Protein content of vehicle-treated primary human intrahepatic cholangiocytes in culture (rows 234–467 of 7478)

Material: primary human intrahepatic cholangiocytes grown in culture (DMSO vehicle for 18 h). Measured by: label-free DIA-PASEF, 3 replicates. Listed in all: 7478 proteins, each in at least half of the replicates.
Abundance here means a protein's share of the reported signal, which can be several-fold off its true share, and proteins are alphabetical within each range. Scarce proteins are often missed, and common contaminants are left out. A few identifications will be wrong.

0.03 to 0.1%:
ACOT7 (Cytosolic acyl coenzyme A thioester hydrolase); ACSL3 (Fatty acid CoA ligase Acsl3); ACTA2 (Actin, aortic smooth muscle); ACTG1 (Actin, cytoplasmic 2); ALDH2 (Aldehyde dehydrogenase, mitochondrial); ALDH9A1 (4-trimethylaminobutyraldehyde dehydrogenase); ANXA11 (Annexin A11); AP2A1 (AP-2 complex subunit alpha-1); APEX1 (DNA repair nuclease/redox regulator APEX1); APMAP (Adipocyte plasma membrane-associated protein); ARCN1 (Coatomer subunit delta); ARF4 (ADP-ribosylation factor 4).
ARHGAP1 (Rho GTPase-activating protein 1); ARHGDIA (Rho GDP-dissociation inhibitor 1); ARL3 (ADP-ribosylation factor-like protein 3); ARL6IP5 (PRA1 family protein 3); ARPC3 (Actin-related protein 2/3 complex subunit 3); ARPC4 (Actin-related protein 2/3 complex subunit 4); ASPH (Aspartyl/asparaginyl beta-hydroxylase); ATIC (Bifunctional purine biosynthesis protein ATIC); ATL3 (Atlastin-3); ATP1A1 (Sodium/potassium-transporting ATPase subunit alpha-1); ATP1B3 (Sodium/potassium-transporting ATPase subunit beta-3); ATP5F1D (ATP synthase F(1) complex subunit delta, mitochondrial).
ATP5PD (ATP synthase peripheral stalk subunit d, mitochondrial); CAPN2 (Calpain-2 catalytic subunit); CAPNS1 (Calpain small subunit 1); CAPZA1 (F-actin-capping protein subunit alpha-1); CAPZB (F-actin-capping protein subunit beta); CAV1 (Caveolin-1); CAVIN1 (Caveolae-associated protein 1); CCT4 (T-complex protein 1 subunit delta); CCT5 (T-complex protein 1 subunit epsilon); CCT6A (T-complex protein 1 subunit zeta); CCT6B (T-complex protein 1 subunit zeta-2); CCT7 (T-complex protein 1 subunit eta).
CD44 (CD44 antigen); CD63 (CD63 antigen); CDC37 (Hsp90 co-chaperone Cdc37); CLTA (Clathrin light chain A); CNN2 (Calponin-2); COPA (Coatomer subunit alpha); COPB2 (Coatomer subunit beta'); COPG1 (Coatomer subunit gamma-1); CORO1C (Coronin-1C); COX7A2 (Cytochrome c oxidase subunit 7A2, mitochondrial); CS (Citrate synthase, mitochondrial); CSE1L (Exportin-2).
CTSD (Cathepsin D); CTTN (Src substrate cortactin); DAD1 (Dolichyl-diphosphooligosaccharide--protein glycosyltransferase subunit DAD1); DCTN2 (Dynactin subunit 2); DDOST (Dolichyl-diphosphooligosaccharide--protein glycosyltransferase 48 kDa subunit); DDT (D-dopachrome decarboxylase); DDX21 (Nucleolar RNA helicase 2); DDX3X (ATP-dependent RNA helicase DDX3X); DDX5 (Probable ATP-dependent RNA helicase DDX5); DHX9 (ATP-dependent RNA helicase A); EIF2S1 (Eukaryotic translation initiation factor 2 subunit 1); EIF2S2 (Eukaryotic translation initiation factor 2 subunit 2).
EIF3A (Eukaryotic translation initiation factor 3 subunit A); EIF3C (Eukaryotic translation initiation factor 3 subunit C); EIF3G (Eukaryotic translation initiation factor 3 subunit G); EIF4G1 (Eukaryotic translation initiation factor 4 gamma 1); EIF4H (Eukaryotic translation initiation factor 4H); EIF5A (Eukaryotic translation initiation factor 5A-1); ERP29 (Endoplasmic reticulum resident protein 29); ETFB (Electron transfer flavoprotein subunit beta); FAH (Fumarylacetoacetase); FAM184A (Protein FAM184A); FHL2 (Four and a half LIM domains protein 2); FKBP5 (Peptidyl-prolyl cis-trans isomerase FKBP5).
FTL (Ferritin light chain); FUBP1 (Far upstream element-binding protein 1); FUS (RNA-binding protein FUS); G3BP1 (Ras GTPase-activating protein-binding protein 1); G6PD (Glucose-6-phosphate 1-dehydrogenase); GANAB (Neutral alpha-glucosidase AB); GCLM (Glutamate--cysteine ligase regulatory subunit); GLO1 (Lactoylglutathione lyase); GLRX (Glutaredoxin-1); GLUD1 (Glutamate dehydrogenase 1, mitochondrial); GNAI2 (Guanine nucleotide-binding protein G(i) subunit alpha-2); GNB2 (Guanine nucleotide-binding protein G(I)/G(S)/G(T) subunit beta-2).
GOT2 (Aspartate aminotransferase, mitochondrial); GPI (Glucose-6-phosphate isomerase); GPRC5A (Retinoic acid-induced protein 3); GPX1 (Glutathione peroxidase 1); HADHB (Trifunctional enzyme subunit beta, mitochondrial); HDLBP (Vigilin); HM13 (Signal peptide peptidase); HNRNPA3 (Heterogeneous nuclear ribonucleoprotein A3); HNRNPAB (Heterogeneous nuclear ribonucleoprotein A/B); HNRNPDL (Heterogeneous nuclear ribonucleoprotein D-like); HNRNPF (Heterogeneous nuclear ribonucleoprotein F); HNRNPL (Heterogeneous nuclear ribonucleoprotein L).
HNRNPU (Heterogeneous nuclear ribonucleoprotein U); HSPH1 (Heat shock protein 105 kDa); ICAM1 (Intercellular adhesion molecule 1); IDH1 (Isocitrate dehydrogenase [NADP] cytoplasmic); IFITM3 (Interferon-induced transmembrane protein 3); ILF2 (Interleukin enhancer-binding factor 2); ILF3 (Interleukin enhancer-binding factor 3); IMMT (MICOS complex subunit MIC60); IQGAP1 (Ras GTPase-activating-like protein IQGAP1); KHSRP (Far upstream element-binding protein 2); KIF5B (Kinesin-1 heavy chain); KPNB1 (Importin subunit beta-1).
LAMC1 (Laminin subunit gamma-1); LASP1 (LIM and SH3 domain protein 1); LMAN2 (Vesicular integral-membrane protein VIP36); LRPPRC (Leucine-rich PPR motif-containing protein, mitochondrial); LXN (Latexin); MAP4 (Microtubule-associated protein 4); MARCKS (Myristoylated alanine-rich C-kinase substrate); MAT2A (S-adenosylmethionine synthase isoform type-2); MCTS1 (Malignant T-cell-amplified sequence 1); MGST1 (Microsomal glutathione S-transferase 1); MSN (Moesin); MTDH (Protein LYRIC).
NACA (Nascent polypeptide-associated complex subunit alpha, muscle-specific form); NANS (N-acetylneuraminate-9-phosphate synthase); NAP1L1 (Nucleosome assembly protein 1-like 1); NDUFA4 (Cytochrome c oxidase subunit NDUFA4); NPEPPS (Puromycin-sensitive aminopeptidase); NUDC (Nuclear migration protein nudC); OSTC (Oligosaccharyltransferase complex subunit OSTC); P4HA1 (Prolyl 4-hydroxylase subunit alpha-1); PA2G4 (Proliferation-associated protein 2G4); PABPC1 (Polyadenylate-binding protein 1); PAPSS2 (Bifunctional 3'-phosphoadenosine 5'-phosphosulfate synthase 2); PARK7 (Parkinson disease protein 7).
PDCD5 (Programmed cell death protein 5); PEBP1 (Phosphatidylethanolamine-binding protein 1); PFKP (ATP-dependent 6-phosphofructokinase, platelet type); PGD (6-phosphogluconate dehydrogenase, decarboxylating); PHB2 (Prohibitin-2); PLOD1 (Procollagen-lysine,2-oxoglutarate 5-dioxygenase 1); PLS3 (Plastin-3); PPA1 (Inorganic pyrophosphatase); PPME1 (Protein phosphatase methylesterase 1); PPP1CA (Serine/threonine-protein phosphatase PP1-alpha catalytic subunit); PPP2CA (Serine/threonine-protein phosphatase 2A catalytic subunit alpha isoform); PPP2R1A (Serine/threonine-protein phosphatase 2A 65 kDa regulatory subunit A alpha isoform).
PRDX2 (Peroxiredoxin-2); PRDX4 (Peroxiredoxin-4); PRDX5 (Peroxiredoxin-5, mitochondrial); PRKCSH (Glucosidase 2 subunit beta); PSMA1 (Proteasome subunit alpha type-1); PSMA5 (Proteasome subunit alpha type-5); PSMA7 (Proteasome subunit alpha type-7); PSMB1 (Proteasome subunit beta type-1); PSMC2 (26S proteasome regulatory subunit 7); PSMC3 (26S proteasome regulatory subunit 6A); PSMD11 (26S proteasome non-ATPase regulatory subunit 11); PSMD2 (26S proteasome non-ATPase regulatory subunit 2).
PSME2 (Proteasome activator complex subunit 2); PTGES3 (Prostaglandin E synthase 3); RAB11B (Ras-related protein Rab-11B); RAC1 (Ras-related C3 botulinum toxin substrate 1); RAC2 (Ras-related C3 botulinum toxin substrate 2); RANBP1 (Ran-specific GTPase-activating protein); RAP1B (Ras-related protein Rap-1b); RARS1 (Arginine--tRNA ligase, cytoplasmic); RNH1 (Ribonuclease inhibitor); RPL10 (Large ribosomal subunit protein uL16); RPL13A (Large ribosomal subunit protein uL13); RPL18A (Large ribosomal subunit protein eL20).
RPL21 (Large ribosomal subunit protein eL21); RPL23 (Large ribosomal subunit protein uL14); RPL24 (Large ribosomal subunit protein eL24); RPL28 (Large ribosomal subunit protein eL28); RPL29 (Large ribosomal subunit protein eL29); RPL30 (Large ribosomal subunit protein eL30); RPL32 (Large ribosomal subunit protein eL32); RPL34 (Large ribosomal subunit protein eL34); RPL5 (Large ribosomal subunit protein uL18); RPL8 (Large ribosomal subunit protein uL2); RPLP1 (Large ribosomal subunit protein P1); RPN2 (Dolichyl-diphosphooligosaccharide--protein glycosyltransferase subunit 2).
RPS10 (Small ribosomal subunit protein eS10); RPS15A (Small ribosomal subunit protein uS8); RPS16 (Small ribosomal subunit protein uS9); RPS20 (Small ribosomal subunit protein uS10); RPS21 (Small ribosomal subunit protein eS21); RPS3A (Small ribosomal subunit protein eS1); RPS5 (Small ribosomal subunit protein uS7); RPS7 (Small ribosomal subunit protein eS7); RRBP1 (Ribosome-binding protein 1); RUVBL1 (RuvB-like 1); S100A10 (Protein S100-A10); SCP2 (Sterol carrier protein 2).
SEC22B (Vesicle-trafficking protein SEC22b); SEC31A (Protein transport protein Sec31A); SEC61B (Protein transport protein Sec61 subunit beta); SEPTIN2 (Septin-2); SEPTIN9 (Septin-9); SERPINB6 (Serpin B6); SERPINE1 (Plasminogen activator inhibitor 1); SET (Protein SET); SFXN1 (Sideroflexin-1); SLC16A3 (Monocarboxylate transporter 4); SNRNP70 (U1 small nuclear ribonucleoprotein 70 kDa); SPCS1 (Signal peptidase complex subunit 1).
SPTAN1 (Spectrin alpha chain, non-erythrocytic 1); SPTBN1 (Spectrin beta chain, non-erythrocytic 1); SQSTM1 (Sequestosome-1); SRSF1 (Serine/arginine-rich splicing factor 1); SRSF2 (Serine/arginine-rich splicing factor 2); SRSF3 (Serine/arginine-rich splicing factor 3); SSR4 (Translocon-associated protein subunit delta); ST13 (Hsc70-interacting protein); STAT1 (Signal transducer and activator of transcription 1-alpha/beta); STMN1 (Stathmin); STOM (Stomatin); SUMO3 (Small ubiquitin-related modifier 3).
TBCA (Tubulin-specific chaperone A); TFRC (Transferrin receptor protein 1); TIMP1 (Metalloproteinase inhibitor 1); TMED9 (Transmembrane emp24 domain-containing protein 9); TMSB10 (Thymosin beta-10); TPD52L2 (Tumor protein D54); TRIM28 (Transcription intermediary factor 1-beta); UBE2N (Ubiquitin-conjugating enzyme E2 N); UGDH (UDP-glucose 6-dehydrogenase); UGGT1 (UDP-glucose:glycoprotein glucosyltransferase 1); USO1 (General vesicular transport factor p115); USP14 (Ubiquitin carboxyl-terminal hydrolase 14).
VARS1 (Valine--tRNA ligase); VAT1 (Synaptic vesicle membrane protein VAT-1 homolog); WARS1 (Tryptophan--tRNA ligase, cytoplasmic); YBX3 (Y-box-binding protein 3); YWHAH (14-3-3 protein eta); ZYX (Zyxin).